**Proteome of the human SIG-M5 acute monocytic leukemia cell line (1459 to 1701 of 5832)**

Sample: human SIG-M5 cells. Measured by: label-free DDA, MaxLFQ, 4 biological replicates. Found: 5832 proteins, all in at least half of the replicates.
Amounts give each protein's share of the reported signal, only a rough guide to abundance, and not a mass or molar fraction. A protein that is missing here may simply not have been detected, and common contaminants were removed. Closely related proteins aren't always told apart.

GATAD2A (Transcriptional repressor p66-alpha): 110 ppm; PELP1 (Proline-, glutamic acid- and leucine-rich protein 1): 110 ppm; SEC22B (Vesicle-trafficking protein SEC22b): 110 ppm; RAC1 (Ras-related C3 botulinum toxin substrate 1): 110 ppm; MPHOSPH10 (U3 small nucleolar ribonucleoprotein protein MPP10): 110 ppm; NOP16 (Nucleolar protein 16): 110 ppm; ADI1 (Acireductone dioxygenase): 110 ppm; PWP1 (Periodic tryptophan protein 1 homolog): 110 ppm; TOMM22 (Mitochondrial import receptor subunit TOM22 homolog): 110 ppm; TARS2 (Threonine--tRNA ligase, mitochondrial): 110 ppm; SF3B6 (Splicing factor 3B subunit 6): 110 ppm; CPOX (Oxygen-dependent coproporphyrinogen-III oxidase, mitochondrial): 110 ppm; TXNDC17 (Thioredoxin domain-containing protein 17): 110 ppm; CLPX (ATP-dependent clpX-like chaperone, mitochondrial): 110 ppm; HGH1 (Protein HGH1 homolog): 110 ppm; TUBG1/TUBG2 (Tubulin gamma-1 chain): 110 ppm; ERAP1 (Endoplasmic reticulum aminopeptidase 1): 110 ppm; GBF1 (Golgi-specific brefeldin A-resistance guanine nucleotide exchange factor 1): 110 ppm.
RRP9 (U3 small nucleolar RNA-interacting protein 2): 110 ppm; USP9X (Ubiquitin carboxyl-terminal hydrolase 9X): 110 ppm; NAA50 (N-alpha-acetyltransferase 50): 110 ppm; BMS1 (Ribosome biogenesis protein BMS1 homolog): 110 ppm; CARS1 (Cysteine--tRNA ligase, cytoplasmic): 110 ppm; SAR1A (Small COPII coat GTPase SAR1A): 110 ppm; ACTR1B (Beta-centractin): 110 ppm; MRPL37 (Large ribosomal subunit protein mL37): 110 ppm; NUP160 (Nuclear pore complex protein Nup160): 110 ppm; SURF4 (Surfeit locus protein 4): 110 ppm; RNF20 (E3 ubiquitin-protein ligase BRE1A): 110 ppm; HIBCH (3-hydroxyisobutyryl-CoA hydrolase, mitochondrial): 110 ppm; IVD (Isovaleryl-CoA dehydrogenase, mitochondrial): 100 ppm; UNC45A (Protein unc-45 homolog A): 100 ppm; XAB2 (Pre-mRNA-splicing factor SYF1): 100 ppm; ARID1A (AT-rich interactive domain-containing protein 1A): 100 ppm; CYFIP1 (Cytoplasmic FMR1-interacting protein 1): 100 ppm; POLR1A (DNA-directed RNA polymerase I subunit RPA1): 100 ppm.
KLC1 (Kinesin light chain 1): 100 ppm; HNRNPH2 (Heterogeneous nuclear ribonucleoprotein H2): 100 ppm; GGCT (Gamma-glutamylcyclotransferase): 100 ppm; SOD2 (Superoxide dismutase [Mn], mitochondrial): 100 ppm; ATP5IF1 (ATPase inhibitor, mitochondrial): 100 ppm; DDX56 (Probable ATP-dependent RNA helicase DDX56): 100 ppm; BASP1 (Brain acid soluble protein 1): 100 ppm; BCAT1 (Branched-chain-amino-acid aminotransferase, cytosolic): 100 ppm; H2AX (Histone H2AX): 100 ppm; GTF2F2 (General transcription factor IIF subunit 2): 100 ppm; YTHDF3 (YTH domain-containing family protein 3): 100 ppm; ATP6V1G1 (V-type proton ATPase subunit G 1): 100 ppm; NUFIP2 (FMR1-interacting protein NUFIP2): 100 ppm; RBM27 (RNA-binding protein 27): 100 ppm; GET3 (ATPase GET3): 100 ppm; PDXK (Pyridoxal kinase): 100 ppm; PTPN1 (Tyrosine-protein phosphatase non-receptor type 1): 100 ppm; RAB1B (Ras-related protein Rab-1B): 100 ppm.
PEPD (Xaa-Pro dipeptidase): 100 ppm; KCNAB2 (Voltage-gated potassium channel subunit beta-2): 100 ppm; DOCK10 (Dedicator of cytokinesis protein 10): 100 ppm; SLK (STE20-like serine/threonine-protein kinase): 100 ppm; NLN (Neurolysin, mitochondrial): 100 ppm; BICD2 (Protein bicaudal D homolog 2): 100 ppm; SF3B4 (Splicing factor 3B subunit 4): 100 ppm; SEC61B (Protein transport protein Sec61 subunit beta): 100 ppm; NUP62 (Nuclear pore glycoprotein p62): 100 ppm; UCK2 (Uridine-cytidine kinase 2): 100 ppm; DPY30 (Protein dpy-30 homolog): 100 ppm; GAPVD1 (GTPase-activating protein and VPS9 domain-containing protein 1): 100 ppm; ATOX1 (Copper transport protein ATOX1): 100 ppm; AP2M1 (AP-2 complex subunit mu): 100 ppm; HMGN5 (High mobility group nucleosome-binding domain-containing protein 5): 100 ppm; UBR5 (E3 ubiquitin-protein ligase UBR5): 100 ppm; GIT2 (ARF GTPase-activating protein GIT2): 100 ppm; IK (Protein Red): 100 ppm.
ROCK1 (Rho-associated protein kinase 1): 100 ppm; IKZF1 (DNA-binding protein Ikaros): 100 ppm; HEXA (Beta-hexosaminidase subunit alpha): 100 ppm; NOC3L (Nucleolar complex protein 3 homolog): 100 ppm; ARID3A (AT-rich interactive domain-containing protein 3A): 100 ppm; PPP3CA (Protein phosphatase 3 catalytic subunit alpha): 100 ppm; FAHD2A (Oxaloacetate tautomerase FAHD2A, mitochondrial): 100 ppm; SGTA (Small glutamine-rich tetratricopeptide repeat-containing protein alpha): 100 ppm; EXOC4 (Exocyst complex component 4): 100 ppm; WAS (Actin nucleation-promoting factor WAS): 100 ppm; SLC25A24 (Mitochondrial adenyl nucleotide antiporter SLC25A24): 100 ppm; NUP85 (Nuclear pore complex protein Nup85): 100 ppm; GAR1 (H/ACA ribonucleoprotein complex subunit 1): 100 ppm; ATG7 (Ubiquitin-like modifier-activating enzyme ATG7): 100 ppm; IDI1 (Isopentenyl-diphosphate Delta-isomerase 1): 100 ppm; GOLGB1 (Golgin subfamily B member 1): 99 ppm; RFC4 (Replication factor C subunit 4): 99 ppm; ASAP1 (Arf-GAP with SH3 domain, ANK repeat and PH domain-containing protein 1): 99 ppm.
DCXR (L-xylulose reductase): 99 ppm; TRIM22 (E3 ubiquitin-protein ligase TRIM22): 99 ppm; SNX1 (Sorting nexin-1): 99 ppm; SERPINH1 (Serpin H1): 99 ppm; SKIC8 (Superkiller complex protein 8): 99 ppm; UFC1 (Ubiquitin-fold modifier-conjugating enzyme 1): 99 ppm; C9orf78 (Splicing factor C9orf78): 98 ppm; SARS2 (Serine--tRNA ligase, mitochondrial): 98 ppm; S100A9 (Protein S100-A9): 98 ppm; RFC5 (Replication factor C subunit 5): 98 ppm; EMG1 (Ribosomal RNA small subunit methyltransferase NEP1): 98 ppm; CTNND1 (Catenin delta-1): 98 ppm; PRPS2 (Ribose-phosphate pyrophosphokinase 2): 98 ppm; SLC1A5 (Neutral amino acid transporter B(0)): 98 ppm; NDUFA13 (NADH dehydrogenase [ubiquinone] 1 alpha subcomplex subunit 13): 98 ppm; RFC2 (Replication factor C subunit 2): 98 ppm; RBM17 (Splicing factor 45): 97 ppm; YTHDF2 (YTH domain-containing family protein 2): 97 ppm.
PLXNB2 (Plexin-B2): 97 ppm; UBE2O ((E3-independent) E2 ubiquitin-conjugating enzyme): 97 ppm; ZNF326 (DBIRD complex subunit ZNF326): 97 ppm; VCPIP1 (Deubiquitinating protein VCPIP1): 97 ppm; CPSF3 (Cleavage and polyadenylation specificity factor subunit 3): 97 ppm; PACSIN2 (Protein kinase C and casein kinase substrate in neurons protein 2): 97 ppm; SSR1 (Translocon-associated protein subunit alpha): 96 ppm; PAPSS1 (Bifunctional 3'-phosphoadenosine 5'-phosphosulfate synthase 1): 96 ppm; RBM26 (RNA-binding protein 26): 96 ppm; UROD (Uroporphyrinogen decarboxylase): 96 ppm; RNF40 (E3 ubiquitin-protein ligase BRE1B): 96 ppm; PITPNB (Phosphatidylinositol transfer protein beta isoform): 96 ppm; SCAF11 (Protein SCAF11): 96 ppm; COASY (Bifunctional coenzyme A synthase): 96 ppm; DDB2 (DNA damage-binding protein 2): 96 ppm; PSME4 (Proteasome activator complex subunit 4): 95 ppm; MRPL46 (Large ribosomal subunit protein mL46): 95 ppm; ADAM10 (Disintegrin and metalloproteinase domain-containing protein 10): 95 ppm.
AKAP17A (A-kinase anchor protein 17A): 95 ppm; ISG20L2 (Interferon-stimulated 20 kDa exonuclease-like 2): 95 ppm; FLOT2 (Flotillin-2): 95 ppm; ATAD2 (ATPase family AAA domain-containing protein 2): 95 ppm; TRIP12 (E3 ubiquitin-protein ligase TRIP12): 95 ppm; HSD17B11 (Estradiol 17-beta-dehydrogenase 11): 95 ppm; NUP54 (Nucleoporin p54): 95 ppm; NAE1 (NEDD8-activating enzyme E1 regulatory subunit): 95 ppm; IDH3B (Isocitrate dehydrogenase [NAD] subunit beta, mitochondrial): 94 ppm; RPRD1B (Regulation of nuclear pre-mRNA domain-containing protein 1B): 94 ppm; NDST1 (Bifunctional heparan sulfate N-deacetylase/N-sulfotransferase 1): 94 ppm; GALNT2 (Polypeptide N-acetylgalactosaminyltransferase 2): 94 ppm; SRSF11 (Serine/arginine-rich splicing factor 11): 94 ppm; LSM14A (Protein LSM14 homolog A): 94 ppm; NOB1 (RNA-binding protein NOB1): 94 ppm; HERC2 (E3 ubiquitin-protein ligase HERC2): 94 ppm; UBA3 (NEDD8-activating enzyme E1 catalytic subunit): 94 ppm; RTF1 (RNA polymerase-associated protein RTF1 homolog): 94 ppm.
APAF1 (Apoptotic protease-activating factor 1): 94 ppm; NDUFAB1 (Acyl carrier protein, mitochondrial): 94 ppm; PNPO (Pyridoxine-5'-phosphate oxidase): 94 ppm; GRIPAP1 (GRIP1-associated protein 1): 93 ppm; UTP15 (U3 small nucleolar RNA-associated protein 15 homolog): 93 ppm; PRPSAP2 (Phosphoribosyl pyrophosphate synthase-associated protein 2): 93 ppm; TSR1 (Pre-rRNA-processing protein TSR1 homolog): 93 ppm; ATP5PF (ATP synthase peripheral stalk subunit F6, mitochondrial): 93 ppm; BOD1L1 (Biorientation of chromosomes in cell division protein 1-like 1): 93 ppm; NCSTN (Nicastrin): 93 ppm; FDFT1 (Squalene synthase): 93 ppm; TPX2 (Targeting protein for Xklp2): 92 ppm; LAS1L (Ribosomal biogenesis protein LAS1L): 92 ppm; NTPCR (Cancer-related nucleoside-triphosphatase): 92 ppm; CPNE1 (Copine-1): 92 ppm; CYB5B (Cytochrome b5 type B): 91 ppm; S100A4 (Protein S100-A4): 91 ppm; AP2A2 (AP-2 complex subunit alpha-2): 91 ppm.
CHD1L (Chromodomain-helicase-DNA-binding protein 1-like): 91 ppm; TAOK3 (Serine/threonine-protein kinase TAO3): 91 ppm; WDR18 (WD repeat-containing protein 18): 91 ppm; ELP1 (Elongator complex protein 1): 91 ppm; ACSS1 (Acetyl-coenzyme A synthetase 2-like, mitochondrial): 91 ppm; UTRN (Utrophin): 91 ppm; PYGB (Glycogen phosphorylase, brain form): 91 ppm; DNAAF5 (Dynein axonemal assembly factor 5): 91 ppm; SNX27 (Sorting nexin-27): 91 ppm; TPP1 (Tripeptidyl-peptidase 1): 90 ppm; ARHGAP15 (Rho GTPase-activating protein 15): 90 ppm; IMPDH1 (Inosine-5'-monophosphate dehydrogenase 1): 90 ppm; SPN (Leukosialin): 90 ppm; NDUFV2 (NADH dehydrogenase [ubiquinone] flavoprotein 2, mitochondrial): 90 ppm; AUP1 (Lipid droplet-regulating VLDL assembly factor AUP1): 90 ppm; CORO1B (Coronin-1B): 90 ppm; ATP5MK (ATP synthase F(0) complex subunit k, mitochondrial): 90 ppm; LTN1 (E3 ubiquitin-protein ligase listerin): 90 ppm.
FAM136A (Protein FAM136A): 90 ppm; TIMM8B (Mitochondrial import inner membrane translocase subunit Tim8 B): 90 ppm; HK1 (Hexokinase-1): 90 ppm; SEC24C (Protein transport protein Sec24C): 90 ppm; TKFC (Triokinase/FMN cyclase): 89 ppm; RFC3 (Replication factor C subunit 3): 89 ppm; MYCBP (c-Myc-binding protein): 89 ppm; SEPTIN11 (Septin-11): 89 ppm; PRKAR2A (cAMP-dependent protein kinase type II-alpha regulatory subunit): 89 ppm; LYN (Tyrosine-protein kinase Lyn): 89 ppm; FANCI (Fanconi anemia group I protein): 89 ppm; POLDIP3 (Polymerase delta-interacting protein 3): 89 ppm; ARPC5L (Actin-related protein 2/3 complex subunit 5-like protein): 89 ppm; TLN2 (Talin-2): 89 ppm; HDGFL2 (Hepatoma-derived growth factor-related protein 2): 89 ppm; CRKL (Crk-like protein): 88 ppm; DICER1 (Endoribonuclease Dicer): 88 ppm; ACTR1A (Alpha-centractin): 88 ppm.
IMPA1 (Inositol monophosphatase 1): 88 ppm; RBM15 (RNA-binding protein 15): 88 ppm; DNAJC3 (DnaJ homolog subfamily C member 3): 88 ppm; TRNT1 (CCA tRNA nucleotidyltransferase 1, mitochondrial): 88 ppm; FAM107B (Protein FAM107B): 88 ppm; DNAJC11 (DnaJ homolog subfamily C member 11): 88 ppm; MIX23 (Protein MIX23): 88 ppm; ARPC1A (Actin-related protein 2/3 complex subunit 1A): 87 ppm; NCF1/NCF1B/NCF1C (Neutrophil cytosol factor 1): 87 ppm; DDX20 (Probable ATP-dependent RNA helicase DDX20): 87 ppm; RNASET2 (Ribonuclease T2): 87 ppm; DHX36 (ATP-dependent DNA/RNA helicase DHX36): 87 ppm; URB1 (Nucleolar pre-ribosomal-associated protein 1): 87 ppm; AASDHPPT (L-aminoadipate-semialdehyde dehydrogenase-phosphopantetheinyl transferase): 87 ppm; PDCD6 (Programmed cell death protein 6): 87 ppm; UTP6 (U3 small nucleolar RNA-associated protein 6 homolog): 86 ppm; OSTF1 (Osteoclast-stimulating factor 1): 86 ppm; CIRBP (Cold-inducible RNA-binding protein): 86 ppm.
HMOX2 (Heme oxygenase 2): 86 ppm; MCCC1 (Methylcrotonoyl-CoA carboxylase subunit alpha, mitochondrial): 86 ppm; GLA (Alpha-galactosidase A): 86 ppm; FAM162A (Protein FAM162A): 86 ppm; H2AC21 (Histone H2A type 2-B): 86 ppm; ADPGK (ADP-dependent glucokinase): 85 ppm; THOC5 (THO complex subunit 5): 85 ppm; MRPL38 (Large ribosomal subunit protein mL38): 85 ppm; PPP1R8 (Nuclear inhibitor of protein phosphatase 1): 85 ppm; DNAJC2 (DnaJ homolog subfamily C member 2): 85 ppm; SNRPC (U1 small nuclear ribonucleoprotein C): 85 ppm; MRPS27 (Small ribosomal subunit protein mS27): 85 ppm; ZNF516 (Zinc finger protein 516): 85 ppm; CDC40 (Pre-mRNA-processing factor 17): 85 ppm; RPL7L1 (Ribosomal protein uL30-like): 85 ppm; HSPA14 (Heat shock 70 kDa protein 14): 85 ppm; DDRGK1 (DDRGK domain-containing protein 1): 85 ppm; ATP13A1 (Endoplasmic reticulum transmembrane helix translocase): 85 ppm.
NMD3 (60S ribosomal export protein NMD3): 84 ppm; CIAO1 (Probable cytosolic iron-sulfur protein assembly protein CIAO1): 84 ppm; SIN3A (Paired amphipathic helix protein Sin3a): 84 ppm; UTP18 (U3 small nucleolar RNA-associated protein 18 homolog): 84 ppm; WDR3 (WD repeat-containing protein 3): 84 ppm; RPAP3 (RNA polymerase II-associated protein 3): 84 ppm; OSBP (Oxysterol-binding protein 1): 84 ppm; EML4 (Echinoderm microtubule-associated protein-like 4): 84 ppm; ILK (Scaffold protein ILK): 84 ppm.